# Crnkl1, Crooked neck pre-mRNA splicing factor 1, Cricetulus griseus

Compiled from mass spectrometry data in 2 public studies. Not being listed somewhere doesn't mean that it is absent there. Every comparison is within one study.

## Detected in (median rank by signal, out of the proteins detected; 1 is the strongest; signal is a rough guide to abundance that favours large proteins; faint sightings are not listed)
- CHO-K1GS cells — no. 720 of 4700 (1 study)
- CHO-K1 cells — no. 1200 of 5000 (2 studies, 930 to 1400)

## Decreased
- non-antibody-producing CHO-K1GS cells grown in shake-flask culture | stationary phase (168 h) vs exponential growth phase (96 h) | 1.6× (n=4)